Pollen Ole e 1 allergen and extensin family protein (At2g34700), Arabidopsis thaliana

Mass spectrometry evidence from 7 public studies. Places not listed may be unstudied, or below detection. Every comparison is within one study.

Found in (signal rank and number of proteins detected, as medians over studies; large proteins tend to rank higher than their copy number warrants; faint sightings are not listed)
* dry seed: #56 of 2800 (1 study)
* seed: #72 of 1400 (3 studies, 40 to 73)

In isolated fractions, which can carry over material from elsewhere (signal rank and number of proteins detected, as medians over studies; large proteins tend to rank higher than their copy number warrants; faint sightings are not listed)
* seed, monosomes: #460 of 6300 (1 study)
* seed, polysomes: #610 of 5300 (1 study)

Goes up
* Cvi-0 vs Col-0, imbibed seeds, monosomal fraction, in seeds of Arabidopsis thaliana accession Cvi-0 vs seeds of Arabidopsis thaliana accession Col-0: 3.7-fold (n=3)
* rof1 rof2 double mutant vs wild type, both at 22 °C, in rof1 rof2 double mutant Arabidopsis thaliana seedlings vs wild-type Arabidopsis thaliana seedlings: 1.6-fold (n=3)

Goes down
* 48 h vs 26 h after imbibition, in seeds of Arabidopsis thaliana Col-0: 2.4-fold (n=3)
* 72 h vs 48 h after imbibition, in seeds of Arabidopsis thaliana Col-0: 1.5-fold (n=3)
* 72 h white light vs 0 h (etiolated), in whole seedlings of Arabidopsis thaliana Col-0 grown 3 days in the dark: 1.8-fold (n=3)
* 96 h white light vs 0 h (etiolated), in whole seedlings of Arabidopsis thaliana Col-0 grown 3 days in the dark: 2.4-fold (n=3)